Plasmodium berghei PBANKA_0932400 – Berghepain-2

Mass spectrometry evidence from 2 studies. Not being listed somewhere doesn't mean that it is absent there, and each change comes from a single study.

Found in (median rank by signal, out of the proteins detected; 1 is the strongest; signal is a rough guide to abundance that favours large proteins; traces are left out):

- zygotes | #600 of 1200 (1 study)
- schizonts | #840 of 1800 (1 study)

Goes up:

- gexp15 knockout vs parental wild type [saponin-treated schizonts purified from infected mice, Plasmodium berghei ANKA]: 2.4× (n=4)